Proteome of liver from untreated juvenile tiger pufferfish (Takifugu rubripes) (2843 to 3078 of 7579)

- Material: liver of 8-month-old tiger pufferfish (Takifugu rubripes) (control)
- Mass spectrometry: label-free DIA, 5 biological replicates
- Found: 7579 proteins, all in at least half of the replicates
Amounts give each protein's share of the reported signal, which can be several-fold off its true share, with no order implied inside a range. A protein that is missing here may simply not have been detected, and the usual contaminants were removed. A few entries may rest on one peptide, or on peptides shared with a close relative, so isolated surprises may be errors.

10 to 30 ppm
Uncharacterized protein (A0A3B5K2J1); Mevalonate kinase (A0A3B5KC85); mannosyl-glycoprotein endo-beta-N-acetylglucosaminidase (A0A3B5KFC4); ubiquitinyl hydrolase 1 (A0A3B5KFL6); Small ribosomal subunit protein uS7m (A0A3B5KFN6); Golgin A7 (A0A3B5KHJ8); Glycogen synthase kinase-3 beta (A0A674MCY7); NACHT domain-containing protein (A0A674MD44); Protein kinase domain-containing protein (A0A674MDU3); Ig-like domain-containing protein (A0A674ME34); NACHT domain-containing protein (A0A674ME57); RALBP1 associated Eps domain containing 1 (A0A674MID1).
Ig-like domain-containing protein (A0A674MY95); 2-hydroxyacyl-CoA lyase 2 (A0A674N0H9); Ig-like domain-containing protein (A0A674N6V4); G protein-coupled receptor kinase (A0A674ND79); Replication factor C (activator 1) 5 (A0A674NEY6); Mitochondrial pyruvate carrier (A0A674NHQ5); Galectin (A0A674NTK3); CD2 (cytoplasmic tail) binding protein 2 (A0A674NXG4); Coiled-coil domain containing 9 (A0A674NXK3); Transporter 1, ATP-binding cassette, sub-family B (MDR/TAP) (A0A674NYV2); Phosphoserine phosphatase (A0A674P745); Adaptor related protein complex 3 subunit sigma 2 (A0A674P7Z3).
Solute carrier family 25 member 51b (A0A674PDW5); G domain-containing protein (A0A674PMF3); Rac family small GTPase 2 (A0A674PMF7); Angio associated migratory cell protein (aamp); AarF domain containing kinase 5 (adck5); Adenylosuccinate synthetase isozyme 2 (ADSS); Acylglycerol kinase, mitochondrial (agk); AP complex subunit sigma (AP19); Apolipoprotein A-IV (apoA-IV3); Armadillo like helical domain containing 3 (armh3); Outer mitochondrial transmembrane helix translocase (atad1); Ubiquitin-like-conjugating enzyme ATG3 (atg3).
V-type proton ATPase subunit D (atp6v1d); Phospholipid-transporting ATPase (ATP8A2); BCL2 like 13 (bcl2l13); Queuosine 5'-phosphate N-glycosylase/hydrolase (c21h9orf64); Calcium channel, voltage-dependent, alpha 2/delta subunit 1a (cacna2d1a); Calcyclin-binding protein (cacybp); Calcium regulated heat stable protein 1 (carhsp1); Caspase 7 (casp7); Coiled-coil domain containing 6 (ccdc6); Coiled-coil domain-containing protein 93 (ccdc93); Cell division cycle 40 (cdc40); Cysteine dioxygenase (cdo1).
CCAAT enhancer binding protein zeta (cebpz); Cysteine and histidine rich domain containing 1 (chordc1); Calcineurin B homologous protein 1 (chp1); CDGSH iron-sulfur domain-containing protein 2 (cisd2); Claudin (cldn3a); ATP-dependent Clp protease proteolytic subunit (clpp); Cytochrome c oxidase subunit 1 (COI); Collagen type IV alpha 2 chain (col4a2); Collagen type V alpha 2 chain (col5a2); Pre-mRNA-splicing factor CWC22 homolog (cwc22); Dynactin subunit 4 (dctn4); ATP-dependent RNA helicase (ddx18).
RNA helicase (DDX5); Dihydroorotate dehydrogenase (quinone), mitochondrial (dhodh); DnaJ homolog subfamily C member 11 (DNAJC11); Eukaryotic elongation factor, selenocysteine-tRNA specific (eefsec); ER membrane protein complex subunit 8 (emc8); ELKS/RAB6-interacting/CAST family member 2 (ERC1); Electron transfer flavoprotein regulatory factor 1 (etfrf1); Exocyst complex component 5 (exoc5); Exosome component 10 (exosc10); Family with sequence similarity 114 member A2 (FAM114A2); Family with sequence similarity 210 member B (fam210b); Mitochondrial fission 1 protein (fis1).
peptidylprolyl isomerase (fkbp4); Feline leukemia virus subgroup C receptor-related protein 2-like (FLVCR2); Glucose-6-phosphatase 3 (g6pc3); GCS light chain (gclm); Ganglioside induced differentiation associated protein 2 (gdap2); G protein subunit beta 4 (gnb4); Guanine nucleotide-binding protein-like 3 (gnl3); Gephyrin (GPHN); C2H2-type domain-containing protein (H2TG90); RRM domain-containing protein (H2TZF3); Protein FAM3C (H2UF48); Phosphoglycerate dehydrogenase (H2V969).
HBS1-like protein (hbs1l); Haloacid dehalogenase-like hydrolase domain-containing protein 3 (hdhd3); beta-N-acetylhexosaminidase (hexd); Hook microtubule tethering protein 3 (HOOK3); Fibronectin type-III domain-containing protein (ifngr1); U6 snRNA-associated Sm-like protein LSm2 (INPP5D); Tyrosine-protein kinase (jak1); 3-dehydrosphinganine reductase (kdsr); L antigen family member 3 (lage3); Ragulator complex protein LAMTOR1 (lamtor1); Low density lipoprotein receptor (ldlr); Leucine zipper and EF-hand containing transmembrane protein 2 (LETM2).
Serine/threonine-protein phosphatase 2A 55 kDa regulatory subunit B (LOC101061085); Argonaute RISC component 1 (LOC101062906); BRO1 domain-containing protein BROX (LOC101063299); Ubiquitin-conjugating enzyme E2 R2 (LOC101063605); Tryptase-2-like (LOC101064621); COBW domain-containing protein 2 (LOC101064878); Putative RNA-binding protein Luc7-like 2 (LOC101065025); Histamine N-methyltransferase (LOC101066023); Coagulation factor X-like (LOC101066031); Prospero homeobox protein 1-like (LOC101066115); C-terminal-binding protein 1-like (LOC101066137); Peroxisomal N(1)-acetyl-spermine/spermidine oxidase (LOC101066416).
Serine/arginine repetitive matrix protein 2-like (LOC101066976); Si:ch211-11k18.4 (LOC101067010); Growth factor receptor-bound protein 10 (LOC101067016); Casein kinase II subunit alpha'-like (LOC101067113); Atypical kinase COQ8A, mitochondrial (LOC101067122); Ras-related GTP-binding protein (LOC101067257); AKT1 substrate 1 (proline-rich) (LOC101067319); E3 ubiquitin-protein ligase pellino homolog 2-like (LOC101067344); Protein SSUH2 homolog (LOC101067403); Uncharacterized LOC101067802 (LOC101067802); Unconventional myosin-Ic-like (LOC101068929); Calcium-binding mitochondrial carrier protein Aralar1-like (LOC101069325).
Endophilin-A1-like (LOC101070329); Serine/arginine-rich splicing factor 2 (LOC101070858); Phosphoglycerate mutase (LOC101071060); Glutamine synthetase (LOC101071091); Phosphatidate cytidylyltransferase (LOC101072197); Carnitine O-acetyltransferase-like (LOC101072399); N-acylneuraminate-9-phosphatase-like (LOC101072969); Cdc42 effector protein 4-like (LOC101073130); Glycine cleavage system H protein (LOC101073449); Integrin-linked protein kinase-like (LOC101074511); Epsin-3 (LOC101074699); Peptide-N(4)-(N-acetyl-beta-glucosaminyl)asparagine amidase (LOC101075603).
Src substrate cortactin-like (LOC101076067); Transforming protein RhoA (LOC101076147); Tyrosine-protein phosphatase non-receptor type (LOC101076633); Protein canopy homolog 3 (LOC101076806); Eukaryotic translation initiation factor 4E-like (LOC101076943); Olfactomedin-4-like (LOC101078583); A-kinase anchor protein 8-like (LOC101079010); Integrin alpha-X-like (LOC101079122); small monomeric GTPase (LOC101079195); Glutathione peroxidase (LOC101079245); Amine oxidase (LOC105416526); Nipsnap homolog 1 (LOC105418057).
Beta,beta-carotene 9',10'-oxygenase-like (LOC115247638); LIM domain containing preferred translocation partner in lipoma (lpp); Leucine rich repeat containing 40 (lrrc40); Large subunit GTPase 1 homolog (lsg1); LSM7 homolog, U6 small nuclear RNA and mRNA degradation associated (lsm7); palmitoyl-protein hydrolase (lypla2); Mono-ADP ribosylhydrolase 2 (macrod2); Protein MAK16 homolog (mak16); Mini-chromosome maintenance complex-binding protein (mcmbp); Mitochondrial intermediate peptidase (MIPEP); Mitochondrial rRNA methyltransferase 3 (mrm3); Large ribosomal subunit protein uL11 (mrpl11).
Mitochondrial ribosomal protein L18 (mrpl18); Small ribosomal subunit protein bS16m (mrps16); Mitochondrial ribosomal protein S27 (mrps27); N-acetyl-D-glucosamine kinase (nagk); Nucleolar protein 10 (nol10); Nucleolar protein 11 (nol11); 5'-nucleotidase (NT5E); Bis(5'-nucleosyl)-tetraphosphatase [asymmetrical] (nudt2); Nucleoporin 50 (nup50); Osteoclast-stimulating factor 1 (ostf1); Ubiquitin thioesterase (otub1b); Lissencephaly-1 homolog (PAFAH1B1).
Poly [ADP-ribose] polymerase (parp4); Protein-L-isoaspartate(D-aspartate) O-methyltransferase (pcmt1); Protein-serine/threonine kinase (PDK2); Profilin (PFN2); Geranylgeranyl transferase type-1 subunit beta (pggt1b); Peptidoglycan recognition protein 2 (pglyrp2); Phosphate regulating endopeptidase homolog X-linked (phex); non-specific serine/threonine protein kinase (PIK3R4); Peptidase M20 domain-containing protein 2 (PM20D2); Podocalyxin (podxl); Phosphatidic acid phosphatase type 2D (ppap2d); Protoporphyrinogen oxidase (ppox).
Serine/threonine-protein phosphatase (ppp6c); Serine/threonine-protein kinase PRP4 homolog (prpf4b); Proline rich coiled-coil 2B (PRRC2B); Phosphoserine aminotransferase (psat1); Proteasome subunit beta (psmb10); Small ribosomal subunit protein mS39 (ptcd3); Pseudouridine synthase 7 (pus7); Mdr2 (Q804Z7); RB binding protein 4, chromatin remodeling factor (rbbp4); Reticulophagy regulator family member 2 (retreg2); riboflavin kinase (rfk); Synembryn (ric8b).
Chromosome 5 open reading frame 51 (rimoc1); Receptor interacting serine/threonine kinase 1 (ripk1); Secernin 3 (Scrn3a); Selenide, water dikinase 1 (sephs1); Endophilin-A2 (sh3gl1); Sorting nexin-30 (snx30); Sperm associated antigen 1 (SPAG1); Cohesin subunit SA (STAG2); Signal transducing adaptor molecule 2 (stam2); Succinyl-CoA:glutarate-CoA transferase (sugct); Transport and golgi organization 2 homolog (tango2); Deoxyribonuclease TATDN1 (tatdn1).
TANK-binding kinase 1 (tbk1); Tryptophan 2,3-dioxygenase (tdo2); Thrombospondin 4b (thbs4b); Threonine synthase like 1 (THNSL1); Thymocyte nuclear protein 1 (thyn1); TIA1 cytotoxic granule associated RNA binding protein like 1 (TIAL1); Mitochondrial import inner membrane translocase subunit (timm13); Mitochondrial import inner membrane translocase subunit Tim21 (timm21); Mitochondrial import inner membrane translocase subunit (timm8b); Transportin 3 (tnpo3); Translocated promoter region, nuclear basket protein (tpr); tRNA (uracil(54)-C(5))-methyltransferase (trmt2a).
Tubulin gamma chain (tubg1); Speckle targeted PIP5K1A-regulated poly(A) polymerase (tut1); Splicing factor U2AF 35 kDa subunit (U2AF1L4); NEDD8-activating enzyme E1 catalytic subunit (UBA3); Ubiquitin-like domain-containing CTD phosphatase 1 (ublcp1); Ubiquilin 4 (UBQLN4); UHRF1 binding protein 1 like (uhrf1bp1l); Uridine 5'-monophosphate synthase (umps); Ubiquinol-cytochrome c reductase complex assembly factor 1 (uqcc1); U3 small nucleolar RNA-associated protein 15 homolog (utp15); UTP20 small subunit processome component (UTP20); UTP3 small subunit processome component (utp3).
Protein VAC14 homolog (vac14); VPS26 endosomal protein sorting factor C (vps26c); Wings apart-like protein homolog (WAPL); WD repeat-containing protein 44 (WDR44); Protein YIPF (yipf2); Dehydrogenase/reductase X-linked (ZBED1); Protein archease (zbtb8os); Zinc finger CCCH-type containing 18 (zc3h18).